# Polyadenylate-binding protein (VIT_18s0001g10170) in Vitis vinifera

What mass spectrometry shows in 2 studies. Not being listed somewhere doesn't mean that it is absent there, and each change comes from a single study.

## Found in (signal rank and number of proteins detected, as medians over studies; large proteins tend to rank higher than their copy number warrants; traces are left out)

- leaf petiole (Vitis vinifera with Grapevine red blotch virus)  #510 of 4000 (1 study)
- berry mesocarp  #360 of 1400 (1 study)
- leaf petiole  #670 of 3900 (1 study)
- young leaf (Vitis vinifera with Grapevine red blotch virus)  #900 of 2400 (1 study)
- young leaf  #1000 of 2400 (1 study)
- leaf (Vitis vinifera with Grapevine red blotch virus)  #1400 of 3000 (1 study)
- leaf  #1400 of 2900 (1 study)

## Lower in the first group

- berry mesocarp of Niagara Rosada grapevine | veraison vs pre-veraison | 1.5-fold (n=3)
- berry mesocarp of Niagara Rosada grapevine | post-veraison vs pre-veraison | 3.3-fold (n=3)
- berry mesocarp of Niagara Rosada grapevine | post-veraison vs veraison | 2-fold (n=3)